# Danio rerio glutaminase (glsa)

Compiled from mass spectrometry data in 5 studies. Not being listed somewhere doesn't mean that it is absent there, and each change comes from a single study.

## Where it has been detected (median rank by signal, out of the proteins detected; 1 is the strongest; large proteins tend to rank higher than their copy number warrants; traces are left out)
* tectum and habenula | no. 300 of 720 (1 study)
* sperm | no. 920 of 4700 (1 study)
* telencephalon | no. 390 of 700 (1 study)
* eye | no. 950 of 2700 (1 study)
* PAC2 cells | no. 3100 of 6400 (1 study)
* larval trunk | no. 4500 of 6800 (1 study)

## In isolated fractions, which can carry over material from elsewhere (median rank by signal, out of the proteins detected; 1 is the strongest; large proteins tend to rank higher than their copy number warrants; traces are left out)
* retina photoreceptors, outer segments | no. 220 of 1000 (1 study)